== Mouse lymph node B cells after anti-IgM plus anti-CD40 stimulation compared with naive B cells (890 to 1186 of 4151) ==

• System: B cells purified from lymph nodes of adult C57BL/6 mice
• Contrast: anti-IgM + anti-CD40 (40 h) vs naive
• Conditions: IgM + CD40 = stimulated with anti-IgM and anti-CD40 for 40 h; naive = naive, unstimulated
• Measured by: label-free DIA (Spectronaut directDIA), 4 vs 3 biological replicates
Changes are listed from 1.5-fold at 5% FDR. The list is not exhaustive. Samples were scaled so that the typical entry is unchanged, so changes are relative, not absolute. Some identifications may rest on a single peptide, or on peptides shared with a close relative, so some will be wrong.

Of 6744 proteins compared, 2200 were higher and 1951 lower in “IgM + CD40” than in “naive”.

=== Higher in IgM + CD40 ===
gene,protein,factor,replicates_agreeing
Pinx1,PIN2/TERF1-interacting telomerase inhibitor 1,5.2-fold,4/4
Stat4,Signal transducer and activator of transcription 4,5.2-fold,4/4
Trim32,E3 ubiquitin-protein ligase TRIM32,5.2-fold,4/4
Asb6,Ankyrin repeat and SOCS box protein 6,5.2-fold,4/4
Rbis,Ribosomal biogenesis factor,5.2-fold,4/4
Nectin1,Nectin-1,5.2-fold,4/4
Aasdhppt,L-aminoadipate-semialdehyde dehydrogenase-phosphopantetheinyl transferase,5.2-fold,4/4
Ero1a,ERO1-like protein alpha,5.1-fold,4/4
Txlna,Alpha-taxilin,5.1-fold,4/4
Tgtp2/Tgtp1,T-cell-specific guanine nucleotide triphosphate-binding protein 2,5.1-fold,4/4
Snupn,Snurportin-1,5.1-fold,4/4
Esf1,ESF1 homolog,5.1-fold,4/4
Fabp5,Fatty acid-binding protein 5,5.1-fold,4/4
Irgm2,Immunity-related GTPase family M protein 2,5-fold,4/4
Ftsj1,tRNA (cytidine(32)/guanosine(34)-2'-O)-methyltransferase,5-fold,4/4
Mdn1,A2Midasin,5-fold,4/4
Noc3l,Nucleolar complex protein 3 homolog,5-fold,4/4
Ltv1,Protein LTV1 homolog,5-fold,4/4
Dhx33,ATP-dependent RNA helicase DHX33,5-fold,4/4
Mipep,Mitochondrial intermediate peptidase,5-fold,4/4
Znf598,E3 ubiquitin-protein ligase ZNF598,4.9-fold,4/4
Gfm1,"Elongation factor G, mitochondrial",4.9-fold,4/4
Cnnm3,Metal transporter CNNM3,4.9-fold,4/4
Specc1l,Cytospin-A,4.9-fold,4/4
Pdcd2l,Programmed cell death protein 2-like,4.9-fold,4/4
Ctnna1,Catenin alpha-1,4.9-fold,4/4
Znhit2,Zinc finger HIT domain-containing protein 2,4.9-fold,4/4
Imp3,U3 small nucleolar ribonucleoprotein protein IMP3,4.9-fold,4/4
Usp33,Ubiquitin carboxyl-terminal hydrolase 33,4.9-fold,4/4
Klhl9,Kelch-like protein 9,4.9-fold,4/4
Nudc,Nuclear migration protein nudC,4.9-fold,4/4
Itpk1,Inositol-tetrakisphosphate 1-kinase,4.9-fold,4/4
Shmt2,"Serine hydroxymethyltransferase, mitochondrial",4.9-fold,4/4
Lpcat4,Lysophospholipid acyltransferase LPCAT4,4.8-fold,4/4
Cenpi,Centromere protein I,4.8-fold,4/4
Cox10,"Protoheme IX farnesyltransferase, mitochondrial",4.8-fold,4/4
Csrp2,Cysteine and glycine-rich protein 2,4.8-fold,4/4
Pgk1,Phosphoglycerate kinase 1,4.8-fold,4/4
Ccdc97,Coiled-coil domain-containing protein 97,4.8-fold,4/4
Fam162a,Protein FAM162A,4.8-fold,4/4
Larp1,La-related protein 1,4.8-fold,4/4
Shmt1,"Serine hydroxymethyltransferase, cytosolic",4.8-fold,4/4
Slamf7,SLAM family member 7,4.7-fold,4/4
Polr1b,DNA-directed RNA polymerase I subunit RPA2,4.7-fold,4/4
Hypk,Huntingtin-interacting protein K,4.7-fold,4/4
Marcksl1,MARCKS-related protein,4.7-fold,4/4
Naa20,N-alpha-acetyltransferase 20,4.7-fold,4/4
Ppat,Amidophosphoribosyltransferase,4.7-fold,4/4
Rabgap1l,Rab GTPase-activating protein 1-like,4.7-fold,4/4
Rftn1,Raftlin,4.7-fold,4/4
Pam16,Mitochondrial import inner membrane translocase subunit TIM16,4.7-fold,4/4
Edem3,ER degradation-enhancing alpha-mannosidase-like protein 3,4.7-fold,4/4
Tarbp2,RISC-loading complex subunit TARBP2,4.7-fold,4/4
Cdk2ap1,Cyclin-dependent kinase 2-associated protein 1,4.7-fold,4/4
Rpl7,Large ribosomal subunit protein uL30,4.7-fold,4/4
Jmjd6,Bifunctional arginine demethylase and lysyl-hydroxylase JMJD6,4.7-fold,4/4
Cdc27,Cell division cycle protein 27 homolog,4.6-fold,4/4
Cnot4,CCR4-NOT transcription complex subunit 4,4.6-fold,4/4
Eef1b,Elongation factor 1-beta,4.6-fold,4/4
Csde1,Cold shock domain-containing protein E1,4.6-fold,4/4
Serpinb9,Leukocyte elastase inhibitor,4.6-fold,4/4
Egln1,Egl nine homolog 1,4.6-fold,4/4
Ngrn,Neugrin,4.6-fold,4/4
Srfbp1,Serum response factor-binding protein 1,4.6-fold,4/4
Cad,Multifunctional protein CAD,4.5-fold,4/4
Dda1,DET1- and DDB1-associated protein 1,4.5-fold,4/4
Msto1,Protein misato homolog 1,4.5-fold,4/4
Ube2w,Ubiquitin-conjugating enzyme E2 W,4.5-fold,2/2
Prkci,Protein kinase C iota type,4.5-fold,4/4
Mrps6,Small ribosomal subunit protein bS6m,4.5-fold,4/4
Thada,tRNA (32-2'-O)-methyltransferase regulator THADA,4.5-fold,4/4
Pank3,Pantothenate kinase 3,4.5-fold,4/4
Atr,Serine/threonine-protein kinase ATR,4.5-fold,4/4
Desi1,Desumoylating isopeptidase 1,4.5-fold,4/4
Nmt2,Glycylpeptide N-tetradecanoyltransferase 2,4.5-fold,4/4
Abcc1,Multidrug resistance-associated protein 1,4.5-fold,4/4
Hbs1l,HBS1-like protein,4.5-fold,4/4
Eif4a1,Eukaryotic initiation factor 4A-I,4.5-fold,4/4
Fasn,Fatty acid synthase,4.5-fold,4/4
Gusb,Beta-glucuronidase,4.5-fold,4/4
Tmem39b,Transmembrane protein 39B,4.5-fold,4/4
Mien1,Migration and invasion enhancer 1,4.4-fold,4/4
Gemin5,Gem-associated protein 5,4.4-fold,4/4
Pelo,Protein pelota homolog,4.4-fold,4/4
Tns3,Tensin-3,4.4-fold,4/4
Rpl27a,Large ribosomal subunit protein uL15,4.4-fold,4/4
Ampd2,AMP deaminase 2,4.4-fold,4/4
Txn,Thioredoxin,4.4-fold,4/4
Ppa1,Inorganic pyrophosphatase,4.4-fold,4/4
Etf1,Eukaryotic peptide chain release factor subunit 1,4.4-fold,4/4
Rabggtb,Geranylgeranyl transferase type-2 subunit beta,4.4-fold,4/4
Slc29a3,Equilibrative nucleoside transporter 3,4.4-fold,4/4
Wdr77,Methylosome protein WDR77,4.4-fold,4/4
E2f4,Transcription factor E2F4,4.3-fold,4/4
Paics,Bifunctional phosphoribosylaminoimidazole carboxylase/phosphoribosylaminoimidazole succinocarboxamide synthetase,4.3-fold,4/4
Gsto1,Glutathione S-transferase omega-1,4.3-fold,4/4
Rpl34,Large ribosomal subunit protein eL34,4.3-fold,4/4
Arl6ip1,ADP-ribosylation factor-like protein 6-interacting protein 1,4.3-fold,4/4
Fau,Ubiquitin-like FUBI-ribosomal protein eS30 fusion protein,4.3-fold,4/4
Basp1,Brain acid soluble protein 1,4.3-fold,4/4
Slc31a1,High affinity copper uptake protein 1,4.3-fold,4/4
Ldha,L-lactate dehydrogenase A chain,4.3-fold,4/4
Bnip3l,BCL2/adenovirus E1B 19 kDa protein-interacting protein 3-like,4.3-fold,4/4
Paat,ATPase PAAT,4.3-fold,4/4
F13a1,Coagulation factor XIII A chain,4.3-fold,3/3
Gphn,Gephyrin,4.3-fold,4/4
Pdf,"Peptide deformylase, mitochondrial",4.3-fold,4/4
Utp3,Something about silencing protein 10,4.3-fold,4/4
Caprin1,Caprin-1,4.3-fold,4/4
Clasp1,CLIP-associating protein 1,4.3-fold,4/4
Rpl32,Large ribosomal subunit protein eL32,4.3-fold,4/4
Dnmt1,DNA (cytosine-5)-methyltransferase 1,4.3-fold,4/4
Calm1/Calm2/Calm3,Calmodulin-1,4.2-fold,4/4
Gemin4,Q3Gem-associated protein 4,4.2-fold,4/4
Romo1,Reactive oxygen species modulator 1,4.2-fold,4/4
Dnajb12,DnaJ homolog subfamily B member 12,4.2-fold,4/4
Sac3d1,SAC3 domain-containing protein 1,4.2-fold,4/4
Ankrd17,Ankyrin repeat domain-containing protein 17,4.2-fold,4/4
Zcchc9,Zinc finger CCHC domain-containing protein 9,4.2-fold,4/4
Syne2,Nesprin-2,4.2-fold,4/4
Q91WE4,UPF0729 protein C18orf32 homolog,4.1-fold,4/4
Oxa1l,Mitochondrial inner membrane protein OXA1L,4.1-fold,4/4
Cep63,Centrosomal protein of 63 kDa,4.1-fold,4/4
Lias,"Lipoyl synthase, mitochondrial",4.1-fold,4/4

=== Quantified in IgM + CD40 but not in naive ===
gene,description,replicates_detected
Nudt1,Oxidized purine nucleoside triphosphate hydrolase,4/4
Arl6,ADP-ribosylation factor-like protein 6,4/4
Actg2,"Actin, gamma-enteric smooth muscle",4/4
Bora,Protein aurora borealis,4/4
Bag2,BAG family molecular chaperone regulator 2,4/4
Alkbh6,Probable RNA/DNA demethylase ALKBH6,4/4
Polr3g,DNA-directed RNA polymerase III subunit RPC7,4/4
Rpp21,Ribonuclease P protein subunit p21,4/4
Cdc7,Cell division cycle 7-related protein kinase,4/4
Camsap1,Calmodulin-regulated spectrin-associated protein 1,4/4
Atp13a3,Polyamine-transporting ATPase 13A3,4/4
Ift140,Intraflagellar transport protein 140 homolog,4/4
Dusp4,Dual specificity protein phosphatase 4,4/4
Qsox2,Sulfhydryl oxidase 2,4/4
Larp1b,F6U5La ribonucleoprotein 1B,4/4
Cenpm,Centromere protein M,4/4
Nr4a3,Nuclear receptor subfamily 4 group A member 3,4/4
Nt5dc2,A0A2I35'-nucleotidase domain containing 2,4/4
Kdm6b,Lysine-specific demethylase 6B,4/4
E2f8,Transcription factor E2F8,4/4
Sass6,Spindle assembly abnormal protein 6 homolog,4/4
Trappc6a,Trafficking protein particle complex subunit 6A,4/4
Tspan3,Tetraspanin-3,4/4
Il12rb1,Interleukin-12 receptor subunit beta-1,4/4
Mettl5,rRNA N(6)-adenosine-methyltransferase METTL5,4/4
Klhl25,Kelch-like protein 25,4/4
Heg1,Protein HEG homolog 1,4/4
Slc12a4,Solute carrier family 12 member 4,4/4
Srgn,Serglycin,4/4
Znf428,Zinc finger protein 428,4/4
Armcx3,Armadillo repeat-containing X-linked protein 3,4/4
Gypc,Glycophorin-C,4/4
Mcm9,DNA helicase MCM9,4/4
Prr11,Proline-rich protein 11,4/4
Uxs1,UDP-glucuronic acid decarboxylase 1,4/4
Gan,Gigaxonin,4/4
Mast2,Microtubule-associated serine/threonine-protein kinase 2,4/4
Ska1,SKA complex subunit 1,4/4
Orai1,Calcium release-activated calcium channel protein 1,4/4
Myc,Myc proto-oncogene protein,4/4
Sh2b2,SH2B adapter protein 2,4/4
Ubxn2a,UBX domain-containing protein 2A,4/4
Trub2,"Pseudouridylate synthase TRUB2, mitochondrial",4/4
Rbbp8,DNA endonuclease RBBP8,4/4
Smim20,Small integral membrane protein 20,4/4
Slc25a33,Solute carrier family 25 member 33,4/4
Donson,Protein downstream neighbor of Son,4/4
Pex10,Peroxisome biogenesis factor 10,4/4
St8sia6,"Alpha-2,8-sialyltransferase 8F",4/4

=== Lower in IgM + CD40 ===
gene,name,factor,replicates_agreeing
St6gal1,"Beta-galactoside alpha-2,6-sialyltransferase 1",5.4-fold,3/3
Q9CRW3,UPF0538 protein C2orf76 homolog,5.4-fold,4/4
Gpd1l,Glycerol-3-phosphate dehydrogenase 1-like protein,5.4-fold,4/4
Usp12,Ubiquitin carboxyl-terminal hydrolase 12,5.4-fold,2/2
Samhd1,Deoxynucleoside triphosphate triphosphohydrolase SAMHD1,5.4-fold,4/4
Gsn,Gelsolin,5.4-fold,4/4
Itih3,Inter-alpha-trypsin inhibitor heavy chain H3,5.4-fold,4/4
Arhgap4,Q80Rho GTPase activating protein 4,5.4-fold,4/4
Irak3,Interleukin-1 receptor-associated kinase 3,5.4-fold,4/4
Ablim1,Actin-binding LIM protein 1,5.4-fold,4/4
Cybc1,Cytochrome b-245 chaperone 1,5.3-fold,4/4
Trim65,E3 ubiquitin-protein ligase TRIM65,5.3-fold,4/4
Limd2,LIM domain-containing protein 2,5.3-fold,4/4
Nqo2,Ribosyldihydronicotinamide dehydrogenase [quinone],5.3-fold,4/4
Znf385a,Zinc finger protein 385A,5.3-fold,4/4
Crybg1,A0A0G2Crystallin beta-gamma domain containing 1,5.2-fold,2/2
Akap13,A-kinase anchor protein 13,5.2-fold,4/4
H1-6,Histone H1t,5.2-fold,4/4
Pcmtd1,Protein-L-isoaspartate O-methyltransferase domain-containing protein 1,5.1-fold,3/3
H2-Eb1,"H-2 class II histocompatibility antigen, E-B beta chain",5.1-fold,4/4
Eme2,Structure-specific endonuclease subunit EME2,5.1-fold,4/4
Nme3,Nucleoside diphosphate kinase 3,5.1-fold,4/4
Pecam1,Platelet endothelial cell adhesion molecule,5.1-fold,4/4
Pxdc1,PX domain-containing protein 1,5.1-fold,3/3
Jakmip1,Janus kinase and microtubule-interacting protein 1,5.1-fold,3/3
Uckl1,Uridine-cytidine kinase-like 1,5-fold,4/4
Ap1s2,AP-1 complex subunit sigma-2,5-fold,3/3
F2,Prothrombin,5-fold,4/4
Plgrkt,Plasminogen receptor (KT),5-fold,4/4
Acsf2,"Medium-chain acyl-CoA ligase ACSF2, mitochondrial",5-fold,4/4
Cd38,ADP-ribosyl cyclase/cyclic ADP-ribose hydrolase 1,5-fold,4/4
Bend5,BEN domain-containing protein 5,5-fold,3/3
Camk1d,Calcium/calmodulin-dependent protein kinase type 1D,5-fold,4/4
Dffa,DNA fragmentation factor subunit alpha,5-fold,4/4
Rps6ka4,Ribosomal protein S6 kinase alpha-4,4.9-fold,4/4
Arap2,"Arf-GAP with Rho-GAP domain, ANK repeat and PH domain-containing protein 2",4.9-fold,4/4
Ano10,Anoctamin-10,4.9-fold,3/3
Usb1,U6 snRNA phosphodiesterase 1,4.9-fold,4/4
Tma7,Translation machinery-associated protein 7,4.9-fold,4/4
Svbp,Small vasohibin-binding protein,4.9-fold,4/4
Znf263,Zinc finger protein 263,4.9-fold,4/4
Gimap1,GTPase IMAP family member 1,4.9-fold,4/4
Sgk3,Serine/threonine-protein kinase Sgk3,4.8-fold,3/3
Ogg1,N-glycosylase/DNA lyase,4.8-fold,4/4
Map3k3,Mitogen-activated protein kinase kinase kinase 3,4.8-fold,2/2
C3,Complement C3,4.8-fold,4/4
Cd79a,B-cell antigen receptor complex-associated protein alpha chain,4.8-fold,4/4
H1-4,Histone H1.4,4.8-fold,4/4
Pitpnc1,Cytoplasmic phosphatidylinositol transfer protein 1,4.8-fold,3/3
H1-0,Histone H1.0,4.8-fold,4/4
Hmgb3,High mobility group protein B3,4.8-fold,4/4
Igf2,Insulin-like growth factor 2,4.8-fold,4/4
Sema4d,Semaphorin-4D,4.8-fold,4/4
Tmppe,D3Transmembrane protein with metallophosphoesterase domain,4.8-fold,4/4
Atp6v0c,V-type proton ATPase 16 kDa proteolipid subunit c,4.8-fold,4/4
H2ac21,Histone H2A type 2-B,4.8-fold,4/4
Cd22,B-cell receptor CD22,4.8-fold,4/4
Ino80,Chromatin-remodeling ATPase INO80,4.8-fold,4/4
Cisd3,"CDGSH iron-sulfur domain-containing protein 3, mitochondrial",4.8-fold,4/4
Aldh4a1,"Delta-1-pyrroline-5-carboxylate dehydrogenase, mitochondrial",4.7-fold,4/4
Rhof,Rho-related GTP-binding protein RhoF,4.7-fold,4/4
Matk,Megakaryocyte-associated tyrosine-protein kinase,4.7-fold,4/4
Siglec10,Sialic acid-binding Ig-like lectin 10,4.7-fold,4/4
Cnrip1,CB1 cannabinoid receptor-interacting protein 1,4.7-fold,4/4
Arhgap26,Rho GTPase-activating protein 26,4.7-fold,4/4
Fcrla,Fc receptor-like A,4.7-fold,4/4
Akap8l,A-kinase anchor protein 8-like,4.7-fold,4/4
Slc27a4,Long-chain fatty acid transport protein 4,4.7-fold,4/4
Oasl1,2'-5'-oligoadenylate synthase-like protein 1,4.7-fold,4/4
Ceacam1,Cell adhesion molecule CEACAM1,4.6-fold,4/4
Osbpl5,Oxysterol-binding protein-related protein 5,4.6-fold,4/4
Mpnd,MPN domain-containing protein,4.6-fold,2/2
Ctsh,Pro-cathepsin H,4.6-fold,4/4
Bin1,Myc box-dependent-interacting protein 1,4.6-fold,4/4
Tnks1bp1,182 kDa tankyrase-1-binding protein,4.6-fold,4/4
Cd1d1,Antigen-presenting glycoprotein CD1d1,4.6-fold,4/4
Tbc1d10c,Carabin,4.6-fold,4/4
Dpp7,Dipeptidyl peptidase 2,4.6-fold,4/4
Fn3krp,Ketosamine-3-kinase,4.6-fold,4/4
Blvrb,Flavin reductase (NADPH),4.6-fold,4/4
Pcyox1,Prenylcysteine oxidase 1,4.6-fold,4/4
Zmynd11,Zinc finger MYND domain-containing protein 11,4.6-fold,4/4
Kat6a,Histone acetyltransferase KAT6A,4.6-fold,4/4
Slc50a1,Sugar transporter SWEET1,4.6-fold,2/2
Ahsg,Alpha-2-HS-glycoprotein,4.5-fold,3/3
Cept1,Choline/ethanolaminephosphotransferase 1,4.5-fold,4/4
Lpp,Lipoma-preferred partner homolog,4.5-fold,4/4
Cirbp,Cold-inducible RNA-binding protein,4.5-fold,4/4
Ccdc127,Coiled-coil domain-containing protein 127,4.5-fold,4/4
Arid3b,AT-rich interactive domain-containing protein 3B,4.5-fold,3/3
Arap1,"Arf-GAP with Rho-GAP domain, ANK repeat and PH domain-containing protein 1",4.5-fold,4/4
Fmnl1,Formin-like protein 1,4.5-fold,4/4
Snx20,Sorting nexin-20,4.5-fold,4/4
Syk,Tyrosine-protein kinase SYK,4.5-fold,4/4
Aldh3a2,Aldehyde dehydrogenase family 3 member A2,4.5-fold,4/4
Gimap8,GTPase IMAP family member 8,4.5-fold,4/4
Ctsd,Cathepsin D,4.4-fold,4/4
Rfx5,DNA-binding protein Rfx5,4.4-fold,4/4
Znf740,Zinc finger protein 740,4.4-fold,4/4
Ephx1,Epoxide hydrolase 1,4.4-fold,4/4
Map4k2,Mitogen-activated protein kinase kinase kinase kinase 2,4.4-fold,4/4
H1-2,Histone H1.2,4.4-fold,4/4
Parp3,Protein mono-ADP-ribosyltransferase PARP3,4.4-fold,4/4
Eri1,3'-5' exoribonuclease 1,4.4-fold,4/4
Mlycd,"Malonyl-CoA decarboxylase, mitochondrial",4.4-fold,4/4
Trim59,Tripartite motif-containing protein 59,4.4-fold,4/4
Pml,Protein PML,4.4-fold,4/4
H2bc21,Histone H2B type 2-E,4.4-fold,4/4
Cep44,Centrosomal protein of 44 kDa,4.4-fold,4/4
Cep95,Centrosomal protein of 95 kDa,4.4-fold,2/2
Bles03,UPF0696 protein C11orf68 homolog,4.4-fold,4/4
Pgm2,Phosphopentomutase,4.4-fold,4/4
Selenoo,"Protein adenylyltransferase SelO, mitochondrial",4.4-fold,4/4
Cobll1,Cordon-bleu protein-like 1,4.3-fold,4/4
Arhgap15,Rho GTPase-activating protein 15,4.3-fold,4/4
H2bc18,Histone H2B type 2-B,4.3-fold,3/3
Plekhm1,Pleckstrin homology domain-containing family M member 1,4.3-fold,4/4
Slc12a6,Solute carrier family 12 member 6,4.3-fold,4/4
Unc13d,Protein unc-13 homolog D,4.3-fold,4/4
Znf574,Zinc finger protein 574,4.3-fold,4/4
Fkbp11,Peptidyl-prolyl cis-trans isomerase FKBP11,4.3-fold,4/4
Pibf1,E9Q6Progesterone immunomodulatory binding factor 1,4.3-fold,4/4
Ptgr3,Prostaglandin reductase-3,4.3-fold,4/4
Clcn7,H(+)/Cl(-) exchange transporter 7,4.3-fold,3/3